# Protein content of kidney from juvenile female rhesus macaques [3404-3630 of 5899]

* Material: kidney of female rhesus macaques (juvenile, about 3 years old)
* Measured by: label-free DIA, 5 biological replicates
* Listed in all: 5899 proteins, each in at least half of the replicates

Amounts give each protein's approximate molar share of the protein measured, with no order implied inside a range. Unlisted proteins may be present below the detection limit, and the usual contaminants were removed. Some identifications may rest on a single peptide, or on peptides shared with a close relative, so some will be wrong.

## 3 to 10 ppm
* A0A1D5Q1H1
* A0A1D5Q1Z4
* A0A1D5Q2F0
* A0A1D5Q2H6
* A0A1D5Q539
* A0A1D5Q7Z2
* A0A1D5QEV2
* A0A1D5QIW4
* A0A1D5QKS0
* A0A1D5QM58
* A0A1D5QRD4
* A0A1D5QZV7
* A0A1D5R1Z8
* A0A1D5R289
* A0A1D5R4B0
* A0A1D5R823
* A0A1D5RA11
* A0A1D5RAM7
* A0A1D5RAS9
* A0A1D5RFA2
* A0A1D5RHL4
* AASDHPPT (L-aminoadipate-semialdehyde dehydrogenase-phosphopantetheinyl transferase) [F7GS66]
* ABCA8 (ATP binding cassette subfamily A member 8) [A0A1D5QKQ4]
* ABCG2 (Broad substrate specificity ATP-binding cassette transporter ABCG2) [I2CY94]
* ACBD3 (Golgi resident protein GCP60) [F6QTK2]
* ACSL4 (long-chain-fatty-acid--CoA ligase) [F6Z9U8]
* ACTL6A (Actin-like protein 6A) [A0A1D5QJ60]
* AKT2 (non-specific serine/threonine protein kinase) [F6QE96]
* AMPD3 (AMP deaminase) [A0A1D5Q0J6]
* ANO6 (Anoctamin) [F7GVV8]
* ARMC6 (Armadillo repeat-containing protein 6) [A0A1D5RDA9]
* ASPN (Asporin) [G7NF18]
* ATE1 (Arginyl-tRNA--protein transferase 1) [F7E865]
* BCAS3 (BCAS3 microtubule associated cell migration factor) [H9FW68]
* BTF3 (Transcription factor BTF3) [I0FHT3]
* C12H2orf76 (Chromosome 12 C2orf76 homolog) [F6RLC7]
* C19orf52 (Translocase of inner mitochondrial membrane 29) [H9ZF26]
* CCDC6 (Coiled-coil domain containing 6) [A0A1D5RKH8]
* CCDC90B (Coiled-coil domain-containing protein 90B, mitochondrial) [H9EVQ3]
* CD2BP2 (CD2 cytoplasmic tail binding protein 2) [F7EIB6]
* CD63 (Tetraspanin) [F6XET9]
* CD93 (Complement component C1q receptor) [F7C9U4]
* CDC27 (Cell division cycle protein 27 homolog) [F6Y783]
* CIAO1 (Probable cytosolic iron-sulfur protein assembly protein CIAO1) [F6SGP0]
* CNOT10 (CCR4-NOT transcription complex subunit 10) [F7GGC1]
* CNRIP1 (CB1 cannabinoid receptor-interacting protein 1) [F7G8D9]
* CRBN (Protein cereblon) [A0A1D5R5B6]
* CSNK1D (non-specific serine/threonine protein kinase) [F6R620]
* CSRP2 (Cysteine and glycine-rich protein 2) [H9ENY8]
* CYBC1 (Essential for reactive oxygen species protein) [A0A1D5R482]
* CYP24A1 (Cytochrome P450 family 24 subfamily A member 1) [A0A1D5Q2L7]
* DCAF8 (DDB1 and CUL4 associated factor 8) [A0A1D5Q9K3]
* DHRS13 (Dehydrogenase/reductase SDR family member 13) [F7F6Q3]
* DHRS7 (Dehydrogenase/reductase SDR family member 7) [I0FSI3]
* DIP2A (Disco interacting A) [F7API0]
* DLG3 (Discs large MAGUK scaffold protein 3) [F6SE42]
* DNAJC12 (DnaJ homolog subfamily C member 12) [F6R8H9]
* DOCK11 (Dedicator of cytokinesis 11) [F7D203]
* DPYD (Dihydropyrimidine dehydrogenase [NADP(+)]) [A0A1D5QCM1]
* drb1 (MHC class II antigen) [A4Q985]
* EGK_02521 (GDP-fucose protein O-fucosyltransferase 1) [G7N539]
* EGK_04169 (Glycolipid transfer protein) [G7N5F7]
* EGK_04593 (ITPR-interacting domain-containing protein) [G7N8F8]
* EGK_05213 (Latent-transforming growth factor beta-binding protein 1) [G7N9T4]
* EGK_05315 (Protein phosphatase 1 regulatory subunit 21) [G7NA15]
* EGK_07504 (Collagen alpha-1(XV) chain) [G7NEY3]
* EGK_07760 (Frataxin, mitochondrial) [G7NGA0]
* EGK_07855 (Cell division protein kinase 9) [G7NEN5]
* EGK_07995 (Esterase OVCA2) [G7NHT3]
* EGK_09898 (BOS complex subunit NCLN) [G7NLT8]
* EGK_11346 (Golgin B1) [G7MKI7]
* EGK_11415 (Phosphatidate cytidylyltransferase, mitochondrial) [G7MKQ1]
* EGK_13616 (General transcription factor II-I) [G7MP17]
* EGK_14420 (Receptor-interacting serine/threonine-protein kinase 1) [G7MQG8]
* EGK_14438 (Phenylalanine--tRNA ligase, mitochondrial) [G7MQH9]
* EGK_14505 (Thiopurine S-methyltransferase) [G7MQT3]
* EGK_14912 (Tubulin-specific chaperone C) [G7MPC3]
* EGK_15513 (Afadin) [G7MR78]
* EGK_16061 (Bardet-Biedl syndrome 7 protein homolog) [G7MRW8]
* EGK_16655 (DNA repair protein XRCC4) [G7MV75]
* EGK_18505 (Serpin domain-containing protein) [G7MW29]
* EGK_18571 (Protein amnionless) [G7MWG4]
* EGK_18799 (Bifunctional epoxide hydrolase 2) [G7N0S0]
* EGK_19013 (Brefeldin A-inhibited guanine nucleotide-exchange protein 1) [G7MZH5]
* EIF2B1 (Translation initiation factor eIF2B subunit alpha) [H9ETU6]
* EIF2B2 (Translation initiation factor eIF2B subunit beta) [F7HB02]
* ELMOD2 (ELMO domain containing 2) [A0A1D5Q8F1]
* EPS8 (Epidermal growth factor receptor kinase substrate 8) [F6TUH1]
* ERC1 (ELKS/RAB6-interacting/CAST family member 1) [A0A1D5QGS9]
* EXOC1 (Exocyst complex component 1) [F7F541]
* EXOC5 (Exocyst complex component 5) [A0A1D5RH76]
* EXTL2 (Exostosin-like 2) [F6S245]
* F6PIR9
* F6Q1W7
* F6RTE2
* F6T840
* F6TB74
* F6UMF0
* F6YRM1
* F6YS32
* F7AS16
* F7EI12
* F7FVD5
* F7GG28
* F7GVL8
* F7H9R9
* FAM184A (Family with sequence similarity 184 member A) [F6YY37]
* FKBP9 (peptidylprolyl isomerase) [A0A1D5QGK8]
* FLJ44606 (Glutaredoxin-like protein) [H9EWU2]
* FOXK1 (Forkhead box protein K1) [F6WXZ2]
* G6PC1 (Glucose-6-phosphatase catalytic subunit 1) [F7GZ83]
* GABARAPL2 (Gamma-aminobutyric acid receptor-associated protein-like 2) [F6W1M5]
* GABPA (GA-binding protein alpha chain) [F7E124]
* GET1 (Guided entry of tail-anchored proteins factor 1) [F7BF39]
* GNAI1 (Guanine nucleotide-binding protein G(i) subunit alpha-1) [F7EZT2]
* GPRC5C (G protein-coupled receptor class C group 5 member C) [F7C3D6]
* GPS1 (COP9 signalosome complex subunit 1) [A0A1D5QKK3]
* GRN (Progranulin) [F7HAN1]
* GRSF1 (G-rich sequence factor 1) [F6WRU2]
* GSK3B (Glycogen synthase kinase-3 beta) [H9EPM1]
* H9FWB0
* HGFAC (Hepatocyte growth factor activator serine protease) [F7DH19]
* HSPA1A (Heat shock 70 kDa protein 1A/1B) [H9F6A4]
* I2CYV6
* LARP4B (La ribonucleoprotein 4B) [A0A1D5QYJ6]
* LEMD2 (LEM domain-containing protein 2) [F7E2J4]
* LIMCH1 (LIM and calponin homology domains 1) [A0A1D5QXK1]
* LNPK (Endoplasmic reticulum junction formation protein lunapark) [A0A1D5R5A2]
* LOC709412 (Heat shock cognate 71 kDa protein) [F7H1B9]
* LOC718677 (TGF-beta family profile domain-containing protein) [F6QL41]
* LRG1 (Leucine rich alpha-2-glycoprotein 1) [F7HCV8]
* LRRC40 (Leucine-rich repeat-containing protein 40) [F6T4T3]
* LSP1 (Lymphocyte specific protein 1) [A0A1D5QLA7]
* LUC7L3 (Luc7-like protein) [A0A1D5R0D5]
* MACF1 (Microtubule actin crosslinking factor 1) [A0A1D5QD28]
* mamu-0008DPA01 (MHC class II DPA) [A2V6F3]
* MAP2 (Microtubule-associated protein) [F6Y370]
* MAPK12 (mitogen-activated protein kinase) [F6ZTS0]
* MATN2 (Matrilin-2) [A0A1D5QN19]
* MCUR1 (Mitochondrial calcium uniporter regulator 1) [F6Y5J0]
* MFSD10 (Major facilitator superfamily domain-containing protein 10) [G7MFT3]
* MFSD4A (Major facilitator superfamily domain-containing protein 4A) [A0A1D5QKR0]
* MGMT (Methylated-DNA--protein-cysteine methyltransferase) [F7B443]
* MPP7 (MAGUK p55 subfamily member 7) [A0A1D5QS22]
* MRPL54 (Large ribosomal subunit protein mL54) [G7NLV3]
* MRPS26 (Small ribosomal subunit protein mS26) [F6TKV6]
* MTM1 (Myotubularin) [F6Z4P3]
* MTMR9 (Myotubularin-related protein 9) [G7N0I0]
* MYEF2 (Myelin expression factor 2) [F6ZB33]
* MYO19 (Unconventional myosin-XIX) [F7HT21]
* MYO5C (Myosin VC) [A0A1D5QQV9]
* NAA15 (N-alpha-acetyltransferase 15, NatA auxiliary subunit) [I0FGK4]
* NEK7 (NEK6-subfamily protein kinase) [A0A1D5QLT8]
* NFIB (Nuclear factor 1) [F6PST0]
* NUBP2 (NUBP iron-sulfur cluster assembly factor 2, cytosolic) [A0A1D5RG49]
* NUP205 (Nucleoporin 205) [A0A1D5Q852]
* NUP210 (Nuclear pore membrane glycoprotein 210) [H9YVA8]
* OCLN (Occludin) [F7GZ00]
* OGA (Protein O-GlcNAcase) [A0A1D5Q244]
* OGT (UDP-N-acetylglucosamine--peptide N-acetylglucosaminyltransferase 110 kDa subunit) [F6VUZ2]
* PALS1 (Protein PALS1) [H9ELW0]
* PARP14 (Poly [ADP-ribose] polymerase) [F6ZKX3]
* PARP3 (Poly [ADP-ribose] polymerase) [F6ZFV9]
* PCYT1A (choline-phosphate cytidylyltransferase) [F7GU13]
* PDLIM4 (PDZ and LIM domain protein 4) [F7H1G7]
* PLEKHF2 (Pleckstrin homology domain-containing family F member 2) [F7ASZ1]
* PNMA1 (PNMA family member 1) [F7CEG4]
* PPAT (Amidophosphoribosyltransferase) [F7GPV9]
* PPM1B (Protein phosphatase 1B) [F6XPC8]
* PPP6C (Serine/threonine-protein phosphatase) [A0A1D5QED9]
* PPP6R3 (Protein phosphatase 6 regulatory subunit 3) [A0A1D5QT84]
* PRPF38A (Pre-mRNA-splicing factor 38A) [H9EQH0]
* PRPF6 (Pre-mRNA-processing factor 6) [G7N406]
* PRUNE1 (Exopolyphosphatase PRUNE1) [F6T7I7]
* PTGFRN (Prostaglandin F2 receptor negative regulator) [F7CQ58]
* PTGIS (Prostacyclin synthase) [F7F0C0]
* PTK7 (Inactive tyrosine-protein kinase 7) [F7G3Z5]
* PTPRM (protein-tyrosine-phosphatase) [A0A1D5Q4R1]
* PTRHD1 (peptidyl-tRNA hydrolase) [F7ACR1]
* Q6IUG3 (glyceraldehyde-3-phosphate dehydrogenase (phosphorylating))
* QKI (KH domain-containing RNA-binding protein QKI) [I2CYY5]
* R3HDM1 (R3H domain containing 1) [A0A1D5Q8J1]
* RAB11FIP3 (Rab11 family-interacting protein 3) [F6Y8N1]
* RAB6B (Ras-related protein Rab-6B) [F7DHQ7]
* RAP1GAP (RAP1 GTPase activating protein) [A0A1D5Q6S0]
* RBM17 (Splicing factor 45) [F6UDK4]
* RHOG (Rho-related GTP-binding protein RhoG) [F6ZFI9]
* RUFY1 (RUN and FYVE domain-containing protein 1) [F6ZZA8]
* SEC24A (SEC24 homolog A, COPII coat complex component) [F7C397]
* SEC24D (SEC24 homolog D, COPII coat complex component) [F7FBH2]
* SEC63 (Translocation protein SEC63 homolog) [F7FPB6]
* SEH1L (Nucleoporin SEH1) [H9ESR2]
* SEMA4D (Semaphorin-4D) [F7FCM4]
* SGPL1 (Sphingosine-1-phosphate lyase 1) [A0A1D5Q9Q4]
* SH3GLB1 (Endophilin-B1) [A0A1D5Q796]
* SKIC3 (Superkiller complex protein 3) [F7DAC0]
* SLC39A11 (Zinc transporter ZIP11) [F7AKR0]
* SLC39A14 (Metal cation symporter ZIP14) [A0A1D5Q778]
* SNRPE (Small nuclear ribonucleoprotein E) [F7GRR5]
* SORT1 (Sortilin) [F6VLF7]
* STK10 (non-specific serine/threonine protein kinase) [A0A1D5QDI4]
* STX4 (Syntaxin-4) [G7NQX9]
* TANGO2 (Transport and golgi organization 2 homolog) [H9ERA9]
* TES (Testin) [A0A1D5RBB9]
* TFCP2 (Transcription factor CP2) [F7HG27]
* TMLHE (Trimethyllysine dioxygenase, mitochondrial) [G7NSZ0]
* TMX2 (Thioredoxin-related transmembrane protein 2) [A0A1D5Q7I0]
* TNPO2 (Transportin 2) [F6U5E9]
* TNPO3 (Transportin-3) [A0A1D5Q969]
* TRAPPC3 (Trafficking protein particle complex subunit) [A0A1D5Q8B3]
* TRAPPC6B (Trafficking protein particle complex subunit 6B) [A0A1D5Q1H0]
* TRIP6 (Thyroid hormone receptor interactor 6) [F7HPJ8]
* TSG101 (Tumor susceptibility 101) [F7GPU5]
* U2AF1 (U2 small nuclear RNA auxiliary factor 1) [F7BT41]
* UBL4A (Ubiquitin like 4A) [F7FHB2]
* UBXN6 (UBX domain-containing protein 6) [F6VEF6]
* USP47 (Ubiquitin carboxyl-terminal hydrolase 47) [F6WNB6]
* VKORC1L1 (vitamin-K-epoxide reductase (warfarin-sensitive)) [A0A1D5Q1P1]
* VMP1 (Vacuole membrane protein 1) [H9G097]
* VPS13C (Vacuolar protein sorting 13 homolog C) [F7D6M1]
* VPS26C (Vacuolar protein sorting-associated protein 26C) [G7MMS9]
* VPS52 (Vacuolar protein sorting-associated protein 52 homolog) [F7H853]
* VTI1B (Vesicle transport through interaction with t-SNAREs 1B) [F7C233]
* WBP11 (WW domain-binding protein 11) [F6S9X4]
* WDR33 (pre-mRNA 3' end processing protein WDR33) [F6SBK9]
* YTHDF3 (YTH domain-containing family protein) [A0A1D5RKK7]
* ZNF428 (Zinc finger protein 428) [F6Q7R5]